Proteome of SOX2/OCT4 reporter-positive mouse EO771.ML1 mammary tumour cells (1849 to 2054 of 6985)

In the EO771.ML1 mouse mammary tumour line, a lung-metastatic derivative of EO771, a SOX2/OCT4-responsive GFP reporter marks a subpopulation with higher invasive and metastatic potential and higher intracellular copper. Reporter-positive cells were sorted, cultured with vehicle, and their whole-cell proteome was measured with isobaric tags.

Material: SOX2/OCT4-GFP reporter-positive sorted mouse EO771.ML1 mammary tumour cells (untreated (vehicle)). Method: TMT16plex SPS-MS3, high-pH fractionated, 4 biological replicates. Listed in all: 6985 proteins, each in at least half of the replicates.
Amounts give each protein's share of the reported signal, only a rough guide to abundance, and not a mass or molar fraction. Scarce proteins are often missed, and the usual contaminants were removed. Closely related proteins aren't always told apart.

Gene	Accession	Protein name	Abundance (%)
Ssr1	Q3TV94	Uncharacterized protein	0.016
Naa25	B2RQV1	RIKEN cDNA C330023M02, isoform CRA_a	0.016
Atf7ip	Q7TT18	Activating transcription factor 7-interacting protein 1	0.016
Trip13	Q3UA06	Pachytene checkpoint protein 2 homolog	0.016
Tgm2	P21981	Protein-glutamine gamma-glutamyltransferase 2	0.016
Dpp9	Q8BVG4	Dipeptidyl peptidase 9	0.016
Sec24d	Q6NXL1	Sec24-related gene family, member D (S. cerevisiae)	0.016
Plxna1	P70206	Plexin-A1	0.016
Mmut	P16332	Methylmalonyl-CoA mutase, mitochondrial	0.016
Apip	Q9WVQ5	Methylthioribulose-1-phosphate dehydratase	0.016
Chaf1a	Q9QWF0	Chromatin assembly factor 1 subunit A	0.016
Galnt2	Q6PB93	Polypeptide N-acetylgalactosaminyltransferase 2	0.016
Mphosph10	Q810V0	U3 small nucleolar ribonucleoprotein protein MPP10	0.016
Mt1	P02802	Metallothionein-1	0.016
Cmtr1	Q9DBC3	Cap-specific mRNA (nucleoside-2'-O-)-methyltransferase 1	0.016
Arf6	P62331	ADP-ribosylation factor 6	0.016
Arih1	Q9Z1K5	E3 ubiquitin-protein ligase ARIH1	0.016
Psmc1	P62192	26S proteasome regulatory subunit 4	0.016
Noc4l	Q3UKH4	CBF domain-containing protein	0.016
Focad	A2AKG8	Focadhesin	0.016
Os9	Q8K2C7	Protein OS-9	0.016
Dmxl1	Q6PNC0	DmX-like protein 1	0.016
Fnbp1	A2AQ43	Formin-binding protein 1	0.016
Pdpk1	Q8K3L3	Phosphoinositide-dependent protein kinase-1 beta	0.016
2310035C23Rik	E9QM90	RAB11-binding protein RELCH	0.016
Tex264	E9Q137	Testis-expressed protein 264 homolog	0.016
Dnmt3a	O88508	DNA (cytosine-5)-methyltransferase 3A	0.016
Nfxl1	E9Q8I7	Nuclear transcription factor, X-box-binding-like 1	0.016
Gclc	P97494	Glutamate--cysteine ligase catalytic subunit	0.016
Zc3hc1	H3BKM2	Nuclear-interacting partner of ALK	0.015
M6pr	Q3UF03	Uncharacterized protein	0.015
Chmp3	Q9CQ10	Charged multivesicular body protein 3	0.015
Fto	Q8BGW1	Alpha-ketoglutarate-dependent dioxygenase FTO	0.015
Hmox1	Q3U5U6	Heme oxygenase	0.015
Prkaa1	Q3TUQ7	Non-specific serine/threonine protein kinase	0.015
Tex10	Q3URQ0	Testis-expressed protein 10	0.015
Fnbp4	A0A0R4IZZ6	Formin-binding protein 4	0.015
Stoml2	Q99JB2	Stomatin-like protein 2, mitochondrial	0.015
Lrch3	B2RXP1	DISP complex protein LRCH3	0.015
Ctcf	Q3UYZ8	Uncharacterized protein	0.015
Cdk5rap2	Q0VGR5	CDK5 regulatory subunit associated protein 2	0.015
Sun1	Q9D666	SUN domain-containing protein 1	0.015
Flot2	Q60634	Flotillin-2	0.015
Stxbp3	Q60770	Syntaxin-binding protein 3	0.015
Ireb2	Q811J3	Iron-responsive element-binding protein 2	0.015
Agrn	M0QWP1	Agrin	0.015
Khdrbs1	Q60749	KH domain-containing, RNA-binding, signal transduction-associated protein 1	0.015
Chchd3	Q9CRB9	MICOS complex subunit Mic19	0.015
Usp34	Q6ZQ93	Ubiquitin carboxyl-terminal hydrolase 34	0.015
Triobp	Q99KW3	TRIO and F-actin-binding protein	0.015
Hibadh	Q99L13	3-hydroxyisobutyrate dehydrogenase, mitochondrial	0.015
Prpf40a	Q9R1C7	Pre-mRNA-processing factor 40 homolog A	0.015
Pdhx	Q8BKZ9	Pyruvate dehydrogenase protein X component, mitochondrial	0.015
Elp2	Q91WG4	Elongator complex protein 2	0.015
Copg2	Q9QXK3	Coatomer subunit gamma-2	0.015
Nsdhl	Q3US15	NAD(P) dependent steroid dehydrogenase-like	0.015
Specc1l	A0A0R4J0J8	Cytospin-A	0.015
Ano1	Q8BHY3	Anoctamin-1	0.015
Pbk	Q9JJ78	Lymphokine-activated killer T-cell-originated protein kinase	0.015
Axl	Q00993	Tyrosine-protein kinase receptor UFO	0.015
Ankrd28	Q505D1	Serine/threonine-protein phosphatase 6 regulatory ankyrin repeat subunit A	0.015
Mtpap	Q9D0D3	Poly(A) RNA polymerase, mitochondrial	0.015
Hnrnph2	P70333	Heterogeneous nuclear ribonucleoprotein H2	0.015
Bcas2	Q3U5M2	Uncharacterized protein	0.015
Seh1l	Q8R2U0	Nucleoporin SEH1	0.015
Pqbp1	Q91VJ5	Polyglutamine-binding protein 1	0.015
Ctnnbl1	Q3UKS4	DUF1716 domain-containing protein	0.015
Faf2	Q3TDN2	FAS-associated factor 2	0.015
Rptor	A4FUW1	4932417H02Rik protein	0.015
Tgs1	Q923W1	Trimethylguanosine synthase	0.015
Snx27	Q3UHD6	Sorting nexin-27	0.015
Asah1	Q78P93	Acid ceramidase	0.015
Toe1	Q9D2E2	Target of EGR1 protein 1	0.015
Map2k3	Q3UDI2	Protein kinase domain-containing protein	0.015
Baz2a	Q91YE5	Bromodomain adjacent to zinc finger domain protein 2A	0.015
Med17	Q8VCD5	Mediator of RNA polymerase II transcription subunit 17	0.015
Sepsecs	Q6P6M7	O-phosphoseryl-tRNA(Sec) selenium transferase	0.015
Mndal	D0QMC3	Myeloid cell nuclear differentiation antigen-like protein	0.015
Herc6	F2Z461	E3 ISG15--protein ligase Herc6	0.015
Tmtc3	Q8BRH0	Protein O-mannosyl-transferase TMTC3	0.015
Arhgap30	Q640N3	Rho GTPase-activating protein 30	0.015
Ints7	A0A0R4J0E4	Integrator complex subunit 7	0.015
Cbx5	Q61686	Chromobox protein homolog 5	0.015
Adk	P55264	Adenosine kinase	0.015
Slc4a7	F8VQC9	Anion exchange protein	0.015
Tma16	Q9CR02	Translation machinery-associated protein 16	0.015
Creld2	Q9CYA0	Protein disulfide isomerase Creld2	0.015
Eif2b3	B1AUN2	Eukaryotic translation initiation factor 2B, subunit 3	0.015
Raf1	Q99N57	RAF proto-oncogene serine/threonine-protein kinase	0.015
Zwint	Q9CQU5	Outer kinetochore KNL1 complex subunit ZWINT	0.015
Atrn	B9EIU3	Attractin	0.015
Acap2	A0A338P6P6	Arf-GAP with coiled-coil, ANK repeat and PH domain-containing protein 2	0.015
Fam40a	Q3UGC1	Striatin-interacting protein 1	0.015
Poglut2	Q9JHP7	Protein O-glucosyltransferase 2	0.015
Anxa3	O35639	Annexin A3	0.015
Nr3c1	P06537	Glucocorticoid receptor	0.015
Atp5k	Q5EBI8	ATP synthase, H+ transporting, mitochondrial F1F0 complex, subunit e	0.015
Ezh2	D3Z774	Histone-lysine N-methyltransferase EZH2	0.015
Sugp1	Q8CH02	SURP and G-patch domain-containing protein 1	0.015
Safb2	Q80YR5	Scaffold attachment factor B2	0.015
Fcho2	Q3UQN2	F-BAR domain only protein 2	0.015
Acbd3	Q8BMP6	Golgi resident protein GCP60	0.015
Maoa	Q3TPD9	Amine oxidase	0.015
Foxred1	Q3TQB2	FAD-dependent oxidoreductase domain-containing protein 1	0.015
Ppan	Q91YU8	Suppressor of SWI4 1 homolog	0.015
Preb	Q9WUQ2	Guanine nucleotide-exchange factor SEC12	0.015
Etfdh	Q921G7	Electron transfer flavoprotein-ubiquinone oxidoreductase, mitochondrial	0.015
Lrpap1	Q52KI7	Low density lipoprotein receptor-related protein associated protein 1	0.015
Wdr5	P61965	WD repeat-containing protein 5	0.015
Igbp1	Q61249	Immunoglobulin-binding protein 1	0.015
Erp29	P57759	Endoplasmic reticulum resident protein 29	0.015
Uchl5	Q9WUP7	Ubiquitin carboxyl-terminal hydrolase isozyme L5	0.015
Ptges3	Q9R0Q7	Prostaglandin E synthase 3	0.015
Anxa6	Q99JX6	Annexin	0.015
Sfxn1	Q99JR1	Sideroflexin-1	0.015
Hist1h3d	B9EI85	Histone H3	0.015
Hnrnpr	Q8VHM5	Heterogeneous nuclear ribonucleoprotein R	0.015
Pus1	Q9WU56	Pseudouridylate synthase 1 homolog	0.015
Hirip3	Q8BLH7	HIRA-interacting protein 3	0.015
Rnaseh2b	Q80ZV0	Ribonuclease H2 subunit B	0.015
Rps8	P62242	Small ribosomal subunit protein eS8	0.015
Kif14	L0N7N1	Kinesin-like protein KIF14	0.015
Mfn1	Q811U4	Mitofusin-1	0.015
Thumpd1	Q99J36	THUMP domain-containing protein 1	0.015
Arhgef18	Q6P9R4	Rho guanine nucleotide exchange factor 18	0.015
Atp6v0d1	P51863	V-type proton ATPase subunit d 1	0.015
Rrp1	P56183	Ribosomal RNA processing protein 1 homolog A	0.015
Ints8	Q80V86	Integrator complex subunit 8	0.015
Lsg1	Q3UM18	Large subunit GTPase 1 homolog	0.015
Grwd1	Q810D6	Glutamate-rich WD repeat-containing protein 1	0.015
Patl1	Q3TC46	Protein PAT1 homolog 1	0.015
Tasor	Q69ZR9	Protein TASOR	0.015
Fkbp9	Q9Z247	Peptidyl-prolyl cis-trans isomerase FKBP9	0.015
Aldh7a1	Q9DBF1	Alpha-aminoadipic semialdehyde dehydrogenase	0.015
Eif3m	Q99JX4	Eukaryotic translation initiation factor 3 subunit M	0.015
Mettl16	Q5SW15	U6 small nuclear RNA (adenine-(43)-N(6))-methyltransferase	0.015
Arhgef1	Q61210	Rho guanine nucleotide exchange factor 1	0.015
Spats2	Q8K1N4	Spermatogenesis-associated serine-rich protein 2	0.015
Cops2	P61202	COP9 signalosome complex subunit 2	0.015
Qrsl1	Q9CZN8	Glutamyl-tRNA(Gln) amidotransferase subunit A, mitochondrial	0.015
Ptgr1	Q91YR9	Prostaglandin reductase 1	0.015
Dnajc2	P54103	DnaJ homolog subfamily C member 2	0.015
Scp2	P32020	Sterol carrier protein 2	0.015
Topbp1	Q6ZQF0	DNA topoisomerase 2-binding protein 1	0.015
Tm9sf2	Q8C7F9	Transmembrane 9 superfamily member	0.015
Hsd17b11	Q9EQ06	Estradiol 17-beta-dehydrogenase 11	0.015
Cpd	O89001	Carboxypeptidase D	0.015
Rab14	Q91V41	Ras-related protein Rab-14	0.015
Sh3pxd2a	A0A494BBI9	SH3 and PX domain-containing protein 2A	0.015
Fth1	P09528	Ferritin heavy chain	0.015
Dip2b	Q3UH60	Disco-interacting protein 2 homolog B	0.015
Tnrc6b	Q8BKI2	Trinucleotide repeat-containing gene 6B protein	0.015
Gps1	G3UXW9	COP9 signalosome complex subunit 1	0.015
Tfam	A0A0R4J1N9	Transcription factor A, mitochondrial	0.015
Pus7l	Q8CE46	Pseudouridylate synthase PUS7L	0.015
Vps39	Q6ZQ51	MKIAA0770 protein	0.015
Grsf1	Q8C5Q4	G-rich sequence factor 1	0.015
Riok2	Q9CQS5	Serine/threonine-protein kinase RIO2	0.015
Man1b1	A2AJ15	Endoplasmic reticulum mannosyl-oligosaccharide 1,2-alpha-mannosidase	0.015
Cpne1	Q8C166	Copine-1	0.015
Ubqln2	Q9QZM0	Ubiquilin-2	0.015
Hist2h2ac	Q149V4	Histone H2A	0.015
Pccb	A0PJE6	Pccb protein	0.015
Anp32a	O35381	Acidic leucine-rich nuclear phosphoprotein 32 family member A	0.015
Chaf1b	Q9D0N7	Chromatin assembly factor 1 subunit B	0.015
Cyp20a1	Q8BKE6	Cytochrome P450 20A1	0.015
Brd2	Q7JJ13	Bromodomain-containing protein 2	0.015
Tbl2	Q9R099	Transducin beta-like protein 2	0.015
Arid4b	A2CG63	AT-rich interactive domain-containing protein 4B	0.015
Prkacb	P68181	cAMP-dependent protein kinase catalytic subunit beta	0.015
Fmnl2	A2APV2	Formin-like protein 2	0.015
Utp15	Q8C7V3	U3 small nucleolar RNA-associated protein 15 homolog	0.015
Ube2s	Q921J4	Ubiquitin-conjugating enzyme E2 S	0.015
Rbm15	Q0VBL3	RNA-binding protein 15	0.014
Polr1b	P70700	DNA-directed RNA polymerase I subunit RPA2	0.014
Wbp11	Q3U6Q1	Uncharacterized protein	0.014
Prosc	Q3UYN1	Pyridoxal phosphate homeostasis protein	0.014
Cpne3	Q8BT60	Copine-3	0.014
Cnot9	Q9JKY0	CCR4-NOT transcription complex subunit 9	0.014
Gm20431	E9PY39	Predicted gene 20431	0.014
Rpl7l1	Q9D8M4	Large ribosomal subunit protein uL30-like 1	0.014
Htt	G3X9H5	Huntingtin	0.014
Psmd8	Q9CX56	26S proteasome non-ATPase regulatory subunit 8	0.014
Tns2	Q8CGB6	Tensin-2	0.014
Gtf2b	Q3ULN2	General transcription factor IIB	0.014
Pom121	Q3U425	Nuclear pore membrane protein 121	0.014
Lrrc8d	Q3TI70	Pannexin_like domain-containing protein	0.014
Slirp	Q14AR0	RIKEN cDNA 1810035L17, isoform CRA_a	0.014
Pip4p1	Q3TWL2	Type 1 phosphatidylinositol 4,5-bisphosphate 4-phosphatase	0.014
Ndufs2	Q91WD5	NADH dehydrogenase [ubiquinone] iron-sulfur protein 2, mitochondrial	0.014
Ergic3	Q9CQE7	Endoplasmic reticulum-Golgi intermediate compartment protein 3	0.014
Ccdc86	Q9JJ89	Coiled-coil domain-containing protein 86	0.014
Sub1	P11031	Activated RNA polymerase II transcriptional coactivator p15	0.014
Clpp	Q3UGW4	ATP-dependent Clp protease proteolytic subunit	0.014
Ahnak2	F7DBB3	AHNAK nucleoprotein 2	0.014
Tbc1d5	Q80XQ2	TBC1 domain family member 5	0.014
Ptgfrn	Q69ZJ6	MKIAA1436 protein	0.014
Ehmt1	A0A0H2UH19	Histone-lysine N-methyltransferase EHMT1	0.014
Ttf1	Q62187	Transcription termination factor 1	0.014
BC005624	Q3TQI7	Splicing factor C9orf78 homolog	0.014
Mak16	Q8BGS0	Protein MAK16 homolog	0.014
Abcb10	Q9JI39	ATP-binding cassette sub-family B member 10, mitochondrial	0.014
Zcchc2	Q69ZB8	Zinc finger CCHC domain-containing protein 2	0.014
Ogfod1	D3YTU2	Prolyl 3-hydroxylase OGFOD1	0.014
Pum2	Q80U58	Pumilio homolog 2	0.014
Nup37	Q9CWU9	Nucleoporin Nup37	0.014